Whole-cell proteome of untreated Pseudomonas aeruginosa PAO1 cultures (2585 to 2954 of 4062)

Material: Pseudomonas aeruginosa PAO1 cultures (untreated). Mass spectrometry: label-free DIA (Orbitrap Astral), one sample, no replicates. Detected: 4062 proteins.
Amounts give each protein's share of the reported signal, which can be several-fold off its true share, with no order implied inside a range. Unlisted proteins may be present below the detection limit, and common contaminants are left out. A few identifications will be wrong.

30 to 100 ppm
gene	accession	protein name
agmR	P29369	Glycerol metabolism activator
alkA	Q9I339	DNA-3-methyladenine glycosylase II
antB	Q9I0W9	Anthranilate dioxygenase small subunit
apeB	Q9HYZ3	Probable M18 family aminopeptidase 2
aruI	Q9HUI8	Probable 2-ketoarginine decarboxylase AruI
aruR	Q9HUI2	Transcriptional regulatory protein AruR
atuF	Q9HZV6	Biotin carboxylase
atuG	Q9HZV5	Short chain dehydrogenase involved in catabolism of citronellol
bauR	Q9I6Z9	HTH-type transcriptional activator BauR
braB	P19072	Branched-chain amino acid transport system 2 carrier protein
catC	Q9I0X4	Muconolactone Delta-isomerase
cbrA	Q9HV74	histidine kinase
cdhA	Q9HTH8	L-carnitine dehydrogenase
cmoB	Q9I5G4	tRNA U34 carboxymethyltransferase
copR	Q9I034	Two-component response regulator, CopR
cpdA	Q9HUJ6	Cyclic AMP (cAMP) Phosphodiesterase, CpdA
creB	Q9I655	Two-component response regulator CreB
cyoA	Q9I427	Cytochrome bo(3) ubiquinol oxidase subunit 2
dctB	Q9HU20	C4-dicarboxylate transport sensor protein DctB
exsC	P26995	Transcriptional anti-antiactivator ExsC
flgE	Q9I4P9	Flagellar hook protein FlgE
folB	Q9I5V5	7,8-dihydroneopterin aldolase
foxR	Q9I115	Anti-sigma factor FoxR
fpvB	Q9HWL3	Second ferric pyoverdine receptor FpvB
ftsL	Q9HVZ6	Cell division protein FtsL
gbuR	Q9I3S2	GbuR
glsA	Q9I387	Glutaminase
gluQ	Q9HV75	Glutamyl-Q tRNA(Asp) synthetase
gph1	Q9S586	Phosphoglycolate phosphatase 1
holA	Q9HX31	DNA polymerase III subunit delta
hpcC	Q9HWQ8	5-carboxy-2-hydroxymuconate semialdehyde dehydrogenase
kdpD	Q9I389	histidine kinase
kefB	Q9I4D1	Glutathione-regulated potassium-efflux system protein KefB
kup	Q9I540	Probable potassium transport system protein Kup
lysP	Q9HVG3	Lysine-specific permease
miaA	Q9HUL9	tRNA dimethylallyltransferase
modC	Q9I2N4	Molybdenum import ATP-binding protein ModC
mttC	Q9HZY0	Secretion protein MttC
murI	Q9HVD0	Glutamate racemase
nbdA	Q9HYT3	Cyclic di-GMP phosphodiesterase NbdA
Nbe01g12740.1	Nbe01g12740.1	
Nbe01g29980.1	Nbe01g29980.1	
Nbe04g02560.1	Nbe04g02560.1	
Nbe05g32930.1	Nbe05g32930.1	
Nbe06g10210.1	Nbe06g10210.1	
Nbe08g17370.1	Nbe08g17370.1	
nhaB	Q9I2S5	Na(+)/H(+) antiporter NhaB
ntrB	Q9HU60	Sensory histidine kinase/phosphatase NtrB
ohr	Q9HZZ3	Organic hydroperoxide resistance protein
PA0012	Q9I7B4	PilZ domain-containing protein
PA0041	Q9I791	Probable hemagglutinin
PA0057	Q9I775	Metallo-beta-lactamase domain-containing protein
PA0107	Q9I725	Cytochrome c oxidase assembly protein CtaG
PA0110	Q9I722	SURF1-like protein
PA0145	Q9I6Y7	Nucleoside 2-deoxyribosyltransferase
PA0172	Q9I6W0	HAMP domain-containing protein
PA0243	Q9I6P5	Probable transcriptional regulator
PA0253	Q9I6N6	Probable transcriptional regulator
PA0313	Q9I6H8	Putative glutamine transport system permease protein GlnP
PA0380	Q9I6B5	Sulfur carrier protein ThiS
PA0404	Q9I699	Putative pre-16S rRNA nuclease
PA0418	Q9I695	Uncharacterized protein
PA0434	Q9I683	TonB-dependent receptor
PA0436	Q9I681	Probable transcriptional regulator
PA0454	Q9I664	Uncharacterized protein
PA0457	Q9I661	Retropepsin-like aspartic endopeptidase domain-containing protein
PA0535	Q9I601	Probable transcriptional regulator
PA0543	Q9I5Z3	Polyhydroxybutyrate depolymerase
PA0549	Q9I5Y7	Uncharacterized protein
PA0564	Q9I5X2	Probable transcriptional regulator
PA0574	Q9I5W2	Fido domain-containing protein
PA0605	Q9I5T3	Probable permease of ABC transporter
PA0623	Q9I5S9	Probable bacteriophage protein
PA0663	Q9I5Q8	Uncharacterized protein
PA0789	Q9I5E9	Probable amino acid permease
PA0797	Q9I5E1	Probable transcriptional regulator
PA0827	Q9I5B2	Uncharacterized protein
PA0834	Q9I5A6	Phospholipid/glycerol acyltransferase domain-containing protein
PA0851	Q9I590	Tryptophan synthase beta chain-like PALP domain-containing protein
PA0878	Q9I567	FAS1-like dehydratase domain-containing protein
PA0881	Q9I564	MmgE/PrpD family protein
PA0930	Q9I528	histidine kinase
PA0947	Q9I511	Uncharacterized protein
PA1054	Q9I4S0	Probable NADH dehydrogenase
PA1059	Q9I4R5	Na+/H+ antiporter subunit G
PA1066	Q9I4Q8	Probable short-chain dehydrogenase
PA1075	Q9I4Q4	DUF2288 domain-containing protein
PA1115	Q9I4M0	Sulfatase N-terminal domain-containing protein
PA1128	Q9I4K7	Probable transcriptional regulator
PA1136	Q9I4J9	Probable transcriptional regulator
PA1181	Q9I4F7	Diguanylate cyclase
PA1188	Q9I4F0	CoA transferase
PA1226	Q9I4B2	Probable transcriptional regulator
PA1241	Q9I497	Probable transcriptional regulator
PA1280	Q9I464	Histidine phosphatase family protein
PA1298	Q9I446	Metal/formaldehyde-sensitive transcriptional repressor
PA1331	Q9I413	CBS domain-containing protein
PA1356	Q9I3Y8	Exo-alpha-sialidase
PA1401	Q9I3U3	Ester cyclase
PA1402	Q9I3U2	O-methyltransferase
PA1403	Q9I3U1	Probable transcriptional regulator
PA1490	Q9I3M2	Probable transcriptional regulator
PA1549	Q9I3G8	Probable cation-transporting P-type ATPase
PA1565	Q9I3F2	Probable oxidoreductase
PA1616	Q9I3A6	Phosphohistidine phosphatase SixA
PA1645	Q9I380	DUF5086 domain-containing protein
PA1658	Q9I367	Type VI secretion system contractile sheath large subunit
PA1680	Q9I345	Serine aminopeptidase S33 domain-containing protein
PA1734	Q9I303	Cytochrome c domain-containing protein
PA1836	Q9I2Q9	Probable transcriptional regulator
PA1859	Q9I2N6	Probable transcriptional regulator
PA1881	Q9I2L6	Probable oxidoreductase
PA1964	Q9I2E0	Probable ATP-binding protein YbiT
PA1991	Q9I2B8	Probable iron-containing alcohol dehydrogenase
PA2005	Q9I2A4	Probable transcriptional regulator
PA2024	P23205	Uncharacterized protein PA2024
PA2031	Q9I284	YjiS-like domain-containing protein
PA2056	Q9I259	Probable transcriptional regulator
PA2072	Q9I243	Bifunctional diguanylate cyclase/phosphodiesterase
PA2082	Q9I233	Probable transcriptional regulator
PA2096	Q9I219	Probable transcriptional regulator
PA2097	Q9I218	Probable flavin-binding monooxygenase
PA2121	Q9I1Z4	Probable transcriptional regulator
PA2223	Q9I1P6	Pesticin C-terminal domain-containing protein
PA2289	Q9I1I6	TonB-dependent receptor
PA2299	Q9I1H6	Probable transcriptional regulator
PA2332	Q9I1E6	Probable transcriptional regulator
PA2366	Q9I1B3	Uricase PuuD
PA2419	Q9I162	Probable hydrolase
PA2430	Q9I152	Uncharacterized protein
PA2449	Q9I133	HTH-type transcriptional regulatory protein TyrR
PA2463	Q9I119	POTRA domain-containing protein
PA2482	Q9I100	Probable cytochrome c
PA2503	Q9I0X9	SMI1/KNR4 family protein
PA2534	Q9I0V0	Probable transcriptional regulator
PA2541	Q9I0U3	Probable CDP-alcohol phosphatidyltransferase
PA2550	Q9I0T4	Probable acyl-CoA dehydrogenase
PA2719	Q9I0C3	DJ-1/PfpI domain-containing protein
PA2728	Q9I0B4	Uncharacterized protein
PA2751	Q9I092	YihY/virulence factor BrkB family protein
PA2793	Q9I050	Lipoprotein
PA2802	Q9I041	Probable transcriptional regulator
PA2844	Q9HZZ9	Winged helix-turn-helix domain-containing protein
PA2895	Q9HZV2	Anti-sigma factor SbrR
PA2974	Q9HZN0	Probable hydrolase
PA2989	Q9HZL5	PilZ domain-containing protein
PA2993	Q9HZL2	FAD:protein FMN transferase
PA3087	Q9HZC1	Calcineurin-like phosphoesterase domain-containing protein
PA3106	Q51576	Uncharacterized oxidoreductase PA3106
PA3124	Q9HZA0	Probable transcriptional regulator
PA3133	Q9HZ91	Probable transcriptional regulator
PA3224	Q9HZ16	3-phosphoglycerate kinase
PA3226	Q9HZ14	Probable hydrolase
PA3233	Q9HZ07	Cyclic nucleotide-binding/CBS domain-containing protein
PA3254	Q9HYY6	Probable ATP-binding component of ABC transporter
PA3277	Q9HYW4	Probable short-chain dehydrogenase
PA3289	Q9HYV4	3-isopropylmalate dehydratase
PA3328	Q9HYR7	Probable FAD-dependent monooxygenase
PA3340	Q9HYQ5	FimV N-terminal domain-containing protein
PA3342	Q9HYQ3	DUF2804 domain-containing protein
PA3460	Q9HYE6	Probable acetyltransferase
PA3526	Q9HY83	Probable outer membrane protein
PA3695	Q9HXU5	Serine aminopeptidase S33 domain-containing protein
PA3717	Q9HXS4	Peptidyl-prolyl cis-trans isomerase
PA3727	Q9HXR5	phospholipase D
PA3760	Q9HXN5	phosphoenolpyruvate--protein phosphotransferase
PA3846	Q9HXG0	Isochorismatase-like domain-containing protein
PA3855	Q9HXF1	Glutathione S-transferase family protein
PA3856	Q9HXF0	SnoaL-like domain-containing protein
PA3882	Q9HXD0	Methyltransferase type 11 domain-containing protein
PA3883	Q9HXC9	Probable short-chain dehydrogenase
PA3945	Q9HX71	N-acetyltransferase domain-containing protein
PA3951	Q9HX65	NYN domain-containing protein
PA3961	Q9HX55	Probable ATP-dependent helicase
PA4014	Q9HX13	CidA/LrgA family protein
PA4027	Q9HX00	Uncharacterized protein
PA4029	Q9HWZ8	VTT domain-containing protein
PA4075	Q9HWV3	Class I SAM-dependent methyltransferase
PA4115	Q9HWR5	Pyrimidine/purine nucleotide 5'-monophosphate nucleosidase
PA4150	Q9HWN1	Pyruvate dehydrogenase E1 component subunit alpha
PA4152	Q9HWM9	Probable hydrolase
PA4319	Q9HW82	Stage II sporulation protein M
PA4326	Q9HW75	Lipoprotein
PA4331	Q9HW70	Probable ferredoxin reductase
PA4398	Q9HW08	histidine kinase
PA4435	Q9HVY0	Probable acyl-CoA dehydrogenase
PA4517	Q9HVQ5	Phosphoethanolamine transferase CptA
PA4535	Q9HVP2	DUF1780 domain-containing protein
PA4583	Q9HVK1	3'-phosphate/5'-hydroxy nucleic acid ligase
PA4659	Q9HVD3	Probable transcriptional regulator
PA4705	Q9HV92	Haem-binding uptake Tiki superfamily ChaN domain-containing protein
PA4734	Q9HV65	ER-bound oxygenase mpaB/mpaB'/Rubber oxygenase catalytic domain-containing protein
PA4736	Q9HV63	DUF2845 domain-containing protein
PA4828	Q9HUY2	DUF2214 family protein
PA4914	Q9HUP9	HTH-type transcriptional regulator TrpI
PA4918	Q9HUP5	nicotinamidase
PA4933	Q9HUN1	Transmembrane protein
PA4948	Q9HUL6	tRNA threonylcarbamoyladenosine biosynthesis protein TsaE
PA4984	Q9HUI1	Probable transcriptional regulator
PA5101	Q9HU82	Phosphate ABC transporter substrate-binding protein
PA5103	Q9HU80	ABC-type glycine betaine transport system substrate-binding domain-containing protein
PA5120	Q9HU64	Secreted protein
PA5136	Q9HU48	Exo-alpha-sialidase
PA5150	Q9HU34	Probable short-chain dehydrogenase
PA5186	Q9HU03	Probable iron-containing alcohol dehydrogenase
PA5190	Q9HTZ9	Probable nitroreductase
PA5230	Q9HTW0	Probable permease of ABC transporter
PA5236	Q9HTV4	Probable aromatic hydrocarbon reductase
PA5306	Q9HTP8	Lipoprotein
PA5471	Q9HT99	3'-phosphate/5'-hydroxy nucleic acid ligase
PA5473	Q9HT97	PhoU domain-containing protein
PA5520	Q9HT53	Tetratricopeptide repeat protein
PA5522	Q9HT51	Probable glutamine synthetase
pbpA	G3XCV7	Peptidoglycan D,D-transpeptidase MrdA
pcaF	Q9I6R0	Beta-ketoadipyl-CoA thiolase
pcaQ	Q9I6Y0	Transcriptional regulator PcaQ
pchA	Q51508	Salicylate biosynthesis isochorismate synthase
pdxY	Q9HT57	Pyridoxal kinase PdxY
phnC1	Q9HYT0	Phosphonates import ATP-binding protein PhnC 1
phr	Q9HVD2	Deoxyribodipyrimidine photo-lyase
plsY	Q9I5V6	Glycerol-3-phosphate acyltransferase
pmrA	Q9HV32	Response regulator protein PmrA
pobA	P20586	p-hydroxybenzoate hydroxylase
popD	Q9I323	Translocator outer membrane protein PopD
pqqB	Q9I2C3	Coenzyme PQQ synthesis protein B
pscJ	Q9I314	Lipoprotein
pslK	Q9I1M8	PslL
quiC1	Q9I6P6	3-dehydroshikimate dehydratase
rcpA	Q9HW96	RcpA
recD	Q9HWB7	RecBCD enzyme subunit RecD
recQ	Q9HYQ1	DNA helicase RecQ
rimI	Q9HVB7	[Ribosomal protein bS18]-alanine N-acetyltransferase
rlmG	Q9HVH4	Ribosomal RNA large subunit methyltransferase G
rmd	Q9HTB6	GDP-6-deoxy-D-mannose reductase
rnfC	Q9HYB8	Ion-translocating oxidoreductase complex subunit C
rnfE	Q9HYB5	Ion-translocating oxidoreductase complex subunit E
rnfG	Q9HYB6	Ion-translocating oxidoreductase complex subunit G
sbcD	Q9HWB9	Nuclease SbcCD subunit D
scpA	Q9HZ42	Segregation and condensation protein A
sdsA1	Q9I5I9	Linear primary-alkylsulfatase
sfsA	Q9HV77	Sugar fermentation stimulation protein homolog
sul1	A0A0F7KYK2	Dihydropteroate synthase
tatB	Q9HUB4	Sec-independent protein translocase protein TatB
thiL	Q9HWX7	Thiamine-monophosphate kinase
tli3	Q9I6M8	Type VI lipase immunity protein Tli3
tpbB	Q9I4L5	Diguanylate cyclase TpbB
trkH	Q9HZ30	Trk system potassium uptake protein
tssF1	Q9I744	Type VI secretion system component TssF1
tyrS1	Q9HWP3	Tyrosine--tRNA ligase 1
uppS	Q9HXY2	Ditrans,polycis-undecaprenyl-diphosphate synthase ((2E,6E)-farnesyl-diphosphate specific)
ureB	Q9HUU6	Urease subunit beta
usg	O87014	USG-1 protein homolog
uvrC	Q9I0Q1	UvrABC system protein C
vgrG1b	Q9I737	Type VI secretion system spike protein VgrG1b
wspC	Q9HXT5	Probable biofilm formation methyltransferase WspC
xerD	Q9HXQ6	Tyrosine recombinase XerD

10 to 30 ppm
gene	protein id	description
aadA1	A0A0F7L2S6	Aminoglycoside (3'') (9) adenylyltransferase
allA	Q9I3J9	Ureidoglycolate lyase
ambB	Q9I1H0	AMB antimetabolite synthetase AmbB
argP	Q9HW38	HTH-type transcriptional regulator ArgP
betC	Q9I799	Choline sulfatase
carS	Q9I0I2	Sensor protein kinase CarS
CAZ10_04595	A0A0F7QQ39	Acetyl-CoA C-acyltransferase
cheR2	Q9I6V7	Chemotaxis protein methyltransferase 2
cyaA	Q9HTS8	Adenylate cyclase
cyaB	Q9HZ23	CyaB
cyoB	Q9I426	Cytochrome bo(3) ubiquinol oxidase subunit 1
cysW	Q9I6K9	Sulfate transport system permease protein CysW
fabF2	Q9I3X1	3-oxoacyl-[acyl-carrier-protein] synthase 2
femA	Q9I2J4	Ferric-mycobactin receptor, FemA
fiuR	O68594	Transmembrane sensor
foxA	Q9I116	Metal-pseudopaline receptor CntO
gpuR	Q9I6K1	Transcriptional activator GpuR
nalC	Q9HXS0	NalC
Nbe05g02150.1	Nbe05g02150.1	
Nbe05g25590.1	Nbe05g25590.1	
Nbe06g16380.1	Nbe06g16380.1	
Nbe09g10160.2	Nbe09g10160.2	
Nbe09g14550.1	Nbe09g14550.1	
Nbe13g32580.1	Nbe13g32580.1	
Nbe14g02420.1	Nbe14g02420.1	
PA0063	Q9I769	Aminopeptidase
PA0076	Q9I756	Type VI secretion system-associated protein TagF
PA0124	Q9I708	Type II toxin-antitoxin system RelE/ParE family toxin
PA0307	Q9I6I4	DUF6436 domain-containing protein
PA0312	Q9I6H9	Uncharacterized protein
PA0392	P25254	Uncharacterized protein PA0392
PA0547	Q9I5Y9	Probable transcriptional regulator
PA0560	Q9I5X6	YgjP-like metallopeptidase domain-containing protein
PA0781	Q9I5F7	TonB-dependent receptor
PA0841	Q9I599	DegV domain-containing protein
PA0860	Q9I581	Probable ATP-binding/permease fusion ABC transporter
PA0948	Q9I510	DUF2069 domain-containing protein
PA0957	Q9I501	Thioesterase domain-containing protein
PA0981	Q9I4Y8	Uncharacterized protein
PA1023	Q9I4V1	Probable short-chain dehydrogenase
PA1050	Q9I4S4	CdaR family transcriptional regulator
PA1117	Q9I4L8	Uncharacterized protein
PA1182	Q9I4F6	Probable transcriptional regulator
PA1198	Q9I4E0	NlpC/P60 domain-containing protein
PA1201	Q9I4D7	Probable transcriptional regulator
PA1269	Q9I475	Probable transcriptional regulator
PA1283	Q9I461	Probable transcriptional regulator
PA1349	Q9I3Z5	YCII-related domain-containing protein
PA1411	Q9I3T3	EamA domain-containing protein
PA1501	Q9I3L1	Xylose isomerase-like TIM barrel domain-containing protein
PA1790	Q9I2V2	tRNA-(Ms[2]io[6]A)-hydroxylase
PA2164	Q9I1V1	Malto-oligosyltrehalose trehalohydrolase
PA2201	Q9I1R6	Uncharacterized protein
PA2271	Q9I1K2	Acetyltransferase PA2271
PA2363	Q9I1B6	Type VI secretion system baseplate subunit TssK
PA2364	Q9I1B5	Type VI secretion protein
PA2556	Q9I0S8	Probable transcriptional regulator
PA2610	Q9I0M8	GST C-terminal domain-containing protein
PA2750	Q9I093	TNase-like domain-containing protein
PA2811	Q9I032	Transport permease protein
PA2816	Q9I027	Uncharacterized protein
PA2842	Q9I001	PABS domain-containing protein
PA2868	Q9HZX8	Terminase
PA2896	Q9HZV1	Probable sigma-70 factor, ECF subfamily
PA2911	Q9HZT6	Probable TonB-dependent receptor
PA3024	Q9HZI2	Probable carbohydrate kinase
PA3034	Q9HZH4	Probable transcriptional regulator
PA3067	Q9HZE1	Probable transcriptional regulator
PA3072	Q9HZD6	DUF4381 domain-containing protein
PA3291	Q9HYV2	DUF3304 domain-containing protein
PA3304	Q9HYU0	Uncharacterized protein
PA3338	Q9HYQ7	SelT/SelW/SelH family protein
PA3355	Q9HYP1	Major facilitator superfamily (MFS) profile domain-containing protein
PA3508	Q9HYA1	Probable transcriptional regulator
PA3693	Q9HXU7	Macro domain-containing protein PA3693
PA3698	Q9HXU2	Lipoprotein
PA3739	Q9HXQ5	Probable sodium/hydrogen antiporter
PA3759	Q9HXN6	Probable aminotransferase
PA3839	Q9HXG5	Probable sodium:sulfate symporter
PA3842	G3XD93	Probable chaperone
PA3941	Q9HX75	HAD family hydrolase
PA3953	Q9HX63	Isochorismatase-like domain-containing protein
PA4049	Q9HWX9	Uncharacterized protein
PA4077	Q9HWV1	Probable transcriptional regulator
PA4128	Q9HWQ3	HpcH/HpaI aldolase/citrate lyase domain-containing protein
PA4298	Q9HWA2	DUF3613 domain-containing protein
PA4330	Q9HW71	Probable enoyl-CoA hydratase/isomerase
PA4354	Q9HW47	HTH arsR-type domain-containing protein
PA4373	Q9HW29	DUF1513 domain-containing protein
PA4375	Q9HW27	Probable Resistance-Nodulation-Cell Division (RND) efflux transporter
PA4703	Q9HV94	TfoX C-terminal domain-containing protein
PA4778	Q9HV30	Uncharacterized HTH-type transcriptional regulator PA4778
PA4780	Q9HV28	non-specific serine/threonine protein kinase
PA4886	Q9HUS7	Sensor protein
PA4912	Q9HUQ1	Branched chain amino acid ABC transporter membrane protein
PA4968	Q9HUJ7	Esterase
PA5002	Q9HUG3	Uncharacterized protein
PA5003	Q9HUG2	GNAT family N-acetyltransferase
PA5095	Q9HU88	Probable permease of ABC transporter
PA5310	Q9HTP4	PLD phosphodiesterase domain-containing protein
pelA	Q9HZE4	PelA
phaC2	G3XCZ9	Poly(3-hydroxyalkanoic acid) synthase 2
phoR	P23621	Phosphate regulon sensor protein PhoR
phzA1	Q9HWH1	Phenazine biosynthesis protein PhzA1
pmrB	Q9HV31	Sensor protein kinase PmrB
ptsH	Q9HVV2	Phosphocarrier protein HPr
rtcR	Q9HVK3	Transcriptional regulator RtcR
sigX	Q9ZIG9	ECF sigma factor X
str	Q9I2N7	Streptomycin 3''-phosphotransferase
tatC	Q9HUB3	Sec-independent protein translocase protein TatC
ureA	Q9HUU8	Urease subunit gamma
waaL	Q9HUG6	O-antigen ligase
wbpW	O87266	Alginate biosynthesis protein AlgA
xdhA	Q9I3I9	Xanthine dehydrogenase